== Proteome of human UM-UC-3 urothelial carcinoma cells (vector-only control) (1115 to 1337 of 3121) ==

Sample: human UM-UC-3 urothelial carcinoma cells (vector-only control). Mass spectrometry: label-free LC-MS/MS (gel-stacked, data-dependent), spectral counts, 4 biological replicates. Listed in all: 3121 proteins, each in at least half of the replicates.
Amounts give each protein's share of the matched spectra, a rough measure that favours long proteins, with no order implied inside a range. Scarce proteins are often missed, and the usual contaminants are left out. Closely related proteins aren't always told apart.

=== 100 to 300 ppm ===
Symbol	Name
AASDHPPT	L-aminoadipate-semialdehyde dehydrogenase-phosphopantetheinyl transferase
ABCF2	ATP-binding cassette sub-family F member 2
ABR	Active breakpoint cluster region-related protein
ACP1	Low molecular weight phosphotyrosine protein phosphatase
AFG3L2	Mitochondrial inner membrane m-AAA protease component AFG3L2
AHCYL1	S-adenosylhomocysteine hydrolase-like protein 1
AIMP1	Aminoacyl tRNA synthase complex-interacting multifunctional protein 1
AKR1A1	Aldo-keto reductase family 1 member A1
ALDH7A1	Alpha-aminoadipic semialdehyde dehydrogenase
ALDOC	Fructose-bisphosphate aldolase C
ALG1	Chitobiosyldiphosphodolichol beta-mannosyltransferase
ANP32E	Acidic leucine-rich nuclear phosphoprotein 32 family member E
APOBEC3C	DNA dC->dU-editing enzyme APOBEC-3C
ARF4	ADP-ribosylation factor 4
ARFGEF1	Brefeldin A-inhibited guanine nucleotide-exchange protein 1
ARL3	ADP-ribosylation factor-like protein 3
ARPC3	Actin-related protein 2/3 complex subunit 3
ASCC3	Activating signal cointegrator 1 complex subunit 3
ATP5MF	ATP synthase F(0) complex subunit f, mitochondrial
ATP5PD	ATP synthase peripheral stalk subunit d, mitochondrial
BCAT1	Branched-chain-amino-acid aminotransferase, cytosolic
BCS1L	Mitochondrial chaperone BCS1
BRAT1	Integrator complex assembly factor BRAT1
BSG	Basigin
BTAF1	TATA-binding protein-associated factor 172
BTF3	Transcription factor BTF3
BUB3	Mitotic checkpoint protein BUB3
BUD31	Protein BUD31 homolog
CALU	Calumenin
CCAR1	Cell division cycle and apoptosis regulator protein 1
CCDC6	Coiled-coil domain-containing protein 6
CD2AP	CD2-associated protein
CD44	CD44 antigen
CD59	CD59 glycoprotein
CLINT1	Clathrin interactor 1
CMBL	Carboxymethylenebutenolidase homolog
CNTNAP1	Contactin-associated protein 1
COPE	Coatomer subunit epsilon
CPSF2	Cleavage and polyadenylation specificity factor subunit 2
CRMP1	Dihydropyrimidinase-related protein 1
CTNNBL1	Beta-catenin-like protein 1
CWF19L1	CWF19-like protein 1
CYCS	Cytochrome c
CYRIB	CYFIP-related Rac1 interactor B
DAD1	Dolichyl-diphosphooligosaccharide--protein glycosyltransferase subunit DAD1
DHODH	Dihydroorotate dehydrogenase (quinone), mitochondrial
DHX16	Pre-mRNA-splicing factor ATP-dependent RNA helicase DHX16
DNAJB11	DnaJ homolog subfamily B member 11
DNAJC7	DnaJ homolog subfamily C member 7
DNMBP	Dynamin-binding protein
DPF2	Zinc finger protein ubi-d4
DPP3	Dipeptidyl peptidase 3
DPP9	Dipeptidyl peptidase 9
DTYMK	Thymidylate kinase
EBNA1BP2	Probable rRNA-processing protein EBP2
EEF1B2	Elongation factor 1-beta
EGFR	Epidermal growth factor receptor
EIF2B1	Translation initiation factor eIF2B subunit alpha
EIF2B5	Translation initiation factor eIF2B subunit epsilon
EIF4H	Eukaryotic translation initiation factor 4H
EIF5	Eukaryotic translation initiation factor 5
ERP44	Endoplasmic reticulum resident protein 44
EXOC4	Exocyst complex component 4
EXOSC10	Exosome complex component 10
EXOSC6	Exosome complex component MTR3
FAM114A2	Protein FAM114A2
FAM98B	Protein FAM98B
FHL1	Four and a half LIM domains protein 1
FKBP3	Peptidyl-prolyl cis-trans isomerase FKBP3
GALNT2	Polypeptide N-acetylgalactosaminyltransferase 2
GAR1	H/ACA ribonucleoprotein complex subunit 1
GLG1	Golgi apparatus protein 1
GNL1	Guanine nucleotide-binding protein-like 1
GNPDA1	Glucosamine-6-phosphate deaminase 1
GORASP2	Golgi reassembly-stacking protein 2
GPHN	Gephyrin
GPS1	COP9 signalosome complex subunit 1
GRB2	Growth factor receptor-bound protein 2
GTF3C3	General transcription factor 3C polypeptide 3
H1-4	Histone H1.4
H2AZ1	Histone H2A.Z
HBS1L	HBS1-like protein
HDDC2	5'-deoxynucleotidase HDDC2
HLTF	Helicase-like transcription factor
HOOK3	Protein Hook homolog 3
IDI1	Isopentenyl-diphosphate Delta-isomerase 1
ILKAP	Integrin-linked kinase-associated serine/threonine phosphatase 2C
IPO8	Importin-8
IRF2BPL	Probable E3 ubiquitin-protein ligase IRF2BPL
KLC1	Kinesin light chain 1
KPNA1	Importin subunit alpha-5
KPNA4	Importin subunit alpha-3
KTN1	Kinectin
LAS1L	Ribosomal biogenesis protein LAS1L
LASP1	LIM and SH3 domain protein 1
LMAN1	Protein ERGIC-53
LRCH3	DISP complex protein LRCH3
LRRC8C	Volume-regulated anion channel subunit LRRC8C
MAPK14	Mitogen-activated protein kinase 14
MBNL1	Muscleblind-like protein 1
METAP2	Methionine aminopeptidase 2
MIX23	Protein MIX23
MOV10	Helicase MOV-10
MRPL1	Large ribosomal subunit protein uL1m
MRPL39	Large ribosomal subunit protein mL39
MRPL4	Large ribosomal subunit protein uL4m
MRPS23	Small ribosomal subunit protein mS23
MRPS31	Small ribosomal subunit protein mS31
MTDH	Protein LYRIC
MTHFD2	Bifunctional methylenetetrahydrofolate dehydrogenase/cyclohydrolase, mitochondrial
NAA50	N-alpha-acetyltransferase 50
NANS	N-acetylneuraminate-9-phosphate synthase
NAP1L4	Nucleosome assembly protein 1-like 4
NDRG3	Protein NDRG3
NDUFA9	NADH dehydrogenase [ubiquinone] 1 alpha subcomplex subunit 9, mitochondrial
NELFCD	Negative elongation factor C/D
NIPSNAP1	Protein NipSnap homolog 1
NOB1	RNA-binding protein NOB1
NUDCD1	NudC domain-containing protein 1
NUP37	Nucleoporin Nup37
NXF1	Nuclear RNA export factor 1
OCIAD1	OCIA domain-containing protein 1
OCIAD2	OCIA domain-containing protein 2
OSBPL9	Oxysterol-binding protein-related protein 9
OXSR1	Serine/threonine-protein kinase OSR1
PAFAH1B3	Platelet-activating factor acetylhydrolase IB subunit alpha1
PBDC1	Protein PBDC1
PCK2	Phosphoenolpyruvate carboxykinase [GTP], mitochondrial
PDAP1	28 kDa heat- and acid-stable phosphoprotein
PDCD11	Protein RRP5 homolog
PDLIM7	PDZ and LIM domain protein 7
PFDN2	Prefoldin subunit 2
PHPT1	14 kDa phosphohistidine phosphatase
PICALM	Phosphatidylinositol-binding clathrin assembly protein
PIGT	GPI-anchor transamidase component PIGT
PLCG1	1-phosphatidylinositol 4,5-bisphosphate phosphodiesterase gamma-1
POLA1	DNA polymerase alpha catalytic subunit
POLDIP2	Polymerase delta-interacting protein 2
POLDIP3	Polymerase delta-interacting protein 3
POLR2A	DNA-directed RNA polymerase II subunit RPB1
POLR2H	DNA-directed RNA polymerases I, II, and III subunit RPABC3
POP1	Ribonucleases P/MRP protein subunit POP1
PPID	Peptidyl-prolyl cis-trans isomerase D
PPM1G	Protein phosphatase 1G
PPME1	Protein phosphatase methylesterase 1
PPP4R3A	Serine/threonine-protein phosphatase 4 regulatory subunit 3A
PPT1	Palmitoyl-protein thioesterase 1
PROCR	Endothelial protein C receptor
PRPF31	U4/U6 small nuclear ribonucleoprotein Prp31
PRPF4	U4/U6 small nuclear ribonucleoprotein Prp4
PTRH2	Peptidyl-tRNA hydrolase 2, mitochondrial
QKI	KH domain-containing RNA-binding protein QKI
RAB18	Ras-related protein Rab-18
RAB21	Ras-related protein Rab-21
RAB8A	Ras-related protein Rab-8A
RACGAP1	Rac GTPase-activating protein 1
RAE1	mRNA export factor RAE1
RANBP6	Ran-binding protein 6
RBM12	RNA-binding protein 12
RFC2	Replication factor C subunit 2
RFC3	Replication factor C subunit 3
RMDN1	Regulator of microtubule dynamics protein 1
RNASEH2A	Ribonuclease H2 subunit A
RPAP3	RNA polymerase II-associated protein 3
RPL22	Large ribosomal subunit protein eL22
RPL35	Large ribosomal subunit protein uL29
RPL35A	Large ribosomal subunit protein eL33
RPL7L1	Ribosomal protein uL30-like
RPRD1B	Regulation of nuclear pre-mRNA domain-containing protein 1B
RPS15	Small ribosomal subunit protein uS19
RPS23	Small ribosomal subunit protein uS12
RPS27	Small ribosomal subunit protein eS27
RPS6KA3	Ribosomal protein S6 kinase alpha-3
RRM2	Ribonucleoside-diphosphate reductase subunit M2
RRS1	Ribosome biogenesis regulatory protein homolog
SART1	U4/U6.U5 tri-snRNP-associated protein 1
SART3	Spliceosome associated factor 3, U4/U6 recycling protein
SCAF4	SR-related and CTD-associated factor 4
SCRIB	Protein scribble homolog
SDHB	Succinate dehydrogenase [ubiquinone] iron-sulfur subunit, mitochondrial
SEH1L	Nucleoporin SEH1
SGTA	Small glutamine-rich tetratricopeptide repeat-containing protein alpha
SH3PXD2B	SH3 and PX domain-containing protein 2B
SKIC8	Superkiller complex protein 8
SKP1	S-phase kinase-associated protein 1
SLC1A5	Neutral amino acid transporter B(0)
SLC25A10	Mitochondrial dicarboxylate carrier
SLFN11	Schlafen family member 11
SMARCB1	SWI/SNF-related matrix-associated actin-dependent regulator of chromatin subfamily B member 1
SNRNP40	U5 small nuclear ribonucleoprotein 40 kDa protein
SNU13	NHP2-like protein 1
SNW1	SNW domain-containing protein 1
SNX12	Sorting nexin-12
SNX3	Sorting nexin-3
STT3B	Dolichyl-diphosphooligosaccharide--protein glycosyltransferase subunit STT3B
SUCLG1	Succinate--CoA ligase [ADP/GDP-forming] subunit alpha, mitochondrial
SUCLG2	Succinate--CoA ligase [GDP-forming] subunit beta, mitochondrial
TBC1D4	TBC1 domain family member 4
TBL1XR1	F-box-like/WD repeat-containing protein TBL1XR1
THOC6	THO complex subunit 6
TIAL1	Nucleolysin TIAR
TIMELESS	Protein timeless homolog
TIMMDC1	Complex I assembly factor TIMMDC1, mitochondrial
TJP1	Tight junction protein 1
TMEM43	Transmembrane protein 43
TOP2A	DNA topoisomerase 2-alpha
TRMT1	tRNA (guanine(26)-N(2))-dimethyltransferase
TRMT6	tRNA (adenine(58)-N(1))-methyltransferase non-catalytic subunit TRM6
TUBB4B	Tubulin beta-4B chain
UBTF	Nucleolar transcription factor 1
UPF2	Regulator of nonsense transcripts 2
UPP1	Uridine phosphorylase 1
UTP15	U3 small nucleolar RNA-associated protein 15 homolog
UTP4	U3 small nucleolar RNA-associated protein 4 homolog
VPS29	Vacuolar protein sorting-associated protein 29
VPS45	Vacuolar protein sorting-associated protein 45
WAPL	Wings apart-like protein homolog
WASF2	Actin-binding protein WASF2
WASHC4	WASH complex subunit 4
WDHD1	WD repeat and HMG-box DNA-binding protein 1
WDR12	Ribosome biogenesis protein WDR12
WDR4	tRNA (guanine-N(7)-)-methyltransferase non-catalytic subunit WDR4
WRAP53	Telomerase Cajal body protein 1